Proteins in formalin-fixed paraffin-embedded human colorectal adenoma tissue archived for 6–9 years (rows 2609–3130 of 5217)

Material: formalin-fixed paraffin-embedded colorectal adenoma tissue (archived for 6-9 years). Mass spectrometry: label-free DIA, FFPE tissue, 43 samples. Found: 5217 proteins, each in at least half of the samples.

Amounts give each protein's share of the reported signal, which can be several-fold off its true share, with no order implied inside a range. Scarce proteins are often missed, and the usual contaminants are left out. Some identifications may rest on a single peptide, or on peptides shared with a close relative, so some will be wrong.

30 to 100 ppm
  AARS2
  AHSG
  ALG2
  ANKRD12
  ANKRD22
  AQR
  ARAP1
  ARSL
  ATOX1
  ATPAF2
  BASP1
  BCAT2
  CACNA2D1
  CALML4
  CERS2
  COG4
  CORO1C
  COX7C
  CPS1
  CWF19L1
  DDB2
  DENR
  DNAJC8
  ELMOD2
  ERCC2
  EXOC8
  FABP6
  FBLN1
  FDX1
  FMC1
  GAA
  GIPC2
  GNA13
  GOLPH3
  GPNMB
  GSDMB
  GTF2A1
  HARS2
  HEPH
  ICAM3
  IDH3B
  IRGQ
  KCTD14
  KLF3
  KPNA4
  LRRC1
  LRRFIP1
  LRRFIP2
  LSS
  LYN
  LZIC
  M6PR
  MAP1S
  MAP2K6
  MB
  MCEE
  MEP1A
  MIA2
  MIPEP
  MRPL1
  MRPL57
  MRPS12
  MRPS26
  MYO1A
  NDUFA5
  NFYC
  NMT1
  NPLOC4
  OGT
  ORMDL2/ORMDL3/ORMDL1
  PAPSS1
  PCDH1
  PIGT
  POLR2H
  POLR2L
  POTEKP
  PPIL3
  PSMD4
  PSME3
  QTRT2
  RAB3GAP2
  RCOR1
  S100A16
  SCAF4
  SCRN2
  SCYL2
  SDF2L1
  SLMAP
  SNRPC
  SORBS1
  SORBS2
  SPINT2
  SPRYD4
  ST3GAL4
  STUB1
  STX5
  SULT1A3/SULT1A4
  SYTL1
  SYTL2
  TAOK3
  TGOLN2
  TKFC
  TOM1L2
  TPRN
  UBFD1
  UFSP2
  WDR11
  WDR18
  WDR70
  YIPF4
  ZFPL1
  ZFYVE19

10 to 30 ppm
  AARSD1
  ABAT
  ABCD3
  ACOT11
  ACSL3
  ACSS2
  AGFG1
  AGL
  AGO1
  AIDA
  AKAP9
  AKR1B10
  ALOX15
  ANKHD1
  AP1G2
  AP3D1
  APP
  ARHGEF10L
  ARIH1
  ARMCX3
  ARRB1
  ATL2
  ATP2C1
  ATP6V1C1
  AUP1
  BCCIP
  BCKDHA
  BCS1L
  BLOC1S4
  BPHL
  C17orf75
  C1QB
  C1S
  CA12
  CAB39
  CASP6
  CAV1
  CAVIN3
  CBX5
  CCNK
  CDIPT
  CDK2
  CDKN2AIP
  CELF1
  CELF2
  CGGBP1
  CGN
  CHCHD7
  CHID1
  CHMP1A
  CHMP4A
  CHP1
  CHST5
  CHTOP
  CIAO3
  CISD1
  CLPB
  CLPTM1
  CLPTM1L
  CMC2
  CNOT3
  CNOT4
  CNPY3
  COA7
  COG1
  COG3
  COPS3
  COPS7A
  COQ5
  COQ6
  COQ7
  CPPED1
  CSNK1D
  CSNK2B
  CTH
  CTNNBL1
  CTSA
  CYBB
  DDX56
  DERPC
  DHRS3
  DHX30
  DIAPH1
  DLG1
  DNAJC11
  DOP1B
  DRG2
  ECI2
  EDEM3
  EHBP1L1
  EIF4G2
  ELF1
  ELMO3
  ELN
  ELP3
  EMG1
  EML3
  ENGASE
  EPB41L1
  ERAP2
  ERGIC3
  ERI3
  ESRP2
  EXOC3
  EXOSC10
  EXOSC2
  EXOSC7
  EXOSC8
  F2
  FABP2
  FAM83F
  FASTKD2
  FKBP5
  FKBP8
  FLII
  FUCA2
  G3BP2
  GALNT1
  GALNT2
  GAPVD1
  GBA1
  GBF1
  GDA
  GFER
  GLB1
  GNL1
  GOLGA5
  GOLT1B
  GOPC
  GPHN
  GRIPAP1
  GRK2
  GSTM3
  GTF3C2
  HBA2
  HECTD3
  HINT2
  HNRNPLL
  HOOK1
  HRG
  HSPA14
  HSPBP1
  IDI1
  IGF2R
  IGKV1D-33/IGKV1-33
  IGSF8
  IK
  IL18
  INTS11
  ITGA1
  ITGA5
  ITGAV
  ITIH1
  KDM1A
  KDM3B
  KDSR
  KGD4
  KLF5
  KRAS
  LACTB
  LAMA5
  LAMB3
  LAS1L
  LDAH
  LDHD
  LPCAT3
  LRCH4
  LRG1
  LRRC57
  LSG1
  LSM4
  LTBP1
  LTC4S
  MAGOH
  MAGT1
  MAN2A1
  MAN2B1
  MAPK14
  MAPRE3
  MARK2
  MECR
  MEMO1
  METTL1
  MFN1
  MGLL
  MIEF1
  MINK1
  MOCS3
  MRI1
  MRPS11
  MRPS18B
  MRPS21
  MRPS25
  MRPS27
  MRPS31
  MRPS9
  MSH2
  MSH6
  MSRB2
  MTCH1
  MTIF2
  MUC12
  MYO5B
  MYO7B
  NAA16
  NAA50
  NADSYN1
  NARS2
  NDRG3
  NDUFA7
  NDUFAF4
  NEK9
  NELFE
  NES
  NFKB2
  NHERF2
  NIF3L1
  NLN
  NOC2L
  NOL6
  NUCB2
  NUDCD1
  NUDT13
  NUDT19
  NUDT2
  NUDT3
  NUP133
  NUP153
  NUP155
  NUP160
  NUP210
  NUP214
  NUP43
  NUP54
  NUP58
  NUP85
  NUP88
  OGN
  OTUD6B
  OXSM
  PACS1
  PDCD11
  PDK1
  PDS5A
  PDS5B
  PES1
  PFDN5
  PFN3
  PGM2L1
  PHF2
  PICALM
  PIP4K2C
  PITPNA
  PKIB
  PLBD2
  PLCB3
  PLCD3
  PLEKHA5
  PLEKHO2
  PNPLA6
  POLR1G
  POP7
  PPIE
  PPIH
  PPM1B
  PPME1
  PPOX
  PPP1R14B
  PPP2R1B
  PPP2R5A
  PPP2R5D
  PPP5C
  PPP6R3
  PQBP1
  PRKACA
  PRKRA
  PRPF38A
  PRRC2A
  PRRC2C
  PRUNE1
  PSAT1
  PSMD12
  PSME3IP1
  PTGES2
  PTGR1
  PTPN6
  PTPRA
  PTPRF
  PUM1
  RAB11FIP1
  RAB22A
  RABGAP1
  RAE1
  RAF1
  RALGAPB
  RANBP3
  RAP1GDS1
  RBM5
  RDH11
  REEP6
  RELA
  RETSAT
  RIDA
  RIOX1
  RNF40
  RPIA
  RPS6KA4
  RRAS
  RRP9
  RWDD4
  SART1
  SATB2
  SCAF8
  SEC62
  SEC63
  SEPTIN10
  SETD3
  SFT2D3
  SGPL1
  SGSH
  SHPK
  SIN3A
  SLC25A22
  SLC27A4
  SLC44A2
  SLC4A1
  SMAP2
  SMARCD2
  SNAP29
  SNX30
  SNX6
  SON
  SORBS3
  SORT1
  SP1
  SPAG7
  SPAG9
  SPATS2L
  SPN
  STAT3
  STX10
  SUMF1
  SUPT5H
  SURF6
  SYK
  SYNE2
  TATDN1
  TBC1D5
  THNSL1
  THOC6
  TIMM50
  TIPRL
  TJP1
  TJP3
  TK2
  TMEM167A
  TMEM245
  TMLHE
  TMX2
  TNFAIP8L2
  TNS1
  TOMM34
  TOMM40
  TOR1B
  TOR4A
  TRAM1
  TRAPPC4
  TRAPPC9
  TRIM65
  TRIP10
  TRIP11
  TRMT5
  TSC22D4
  UBA7
  UBAP2
  UBE2R2
  UBE3A
  UBL4A
  UBL5
  UBQLN2
  UNC13D
  UQCC2
  UTP18
  UTRN
  VAMP7
  VBP1
  VDAC3
  VPS16
  VPS36
  VPS37C
  VPS51
  VSIG2
  VWA1
  VWA8
  WARS2
  WASH3P/WASH2P
  WASHC5
  WASL
  WDR33
  WDR5
  XPO7
  YARS2
  ZC3H11A
  ZC3H14
  ZFP91
  ZFR
  ZG16
  ZNF622
  ZNF638
  ZNRF2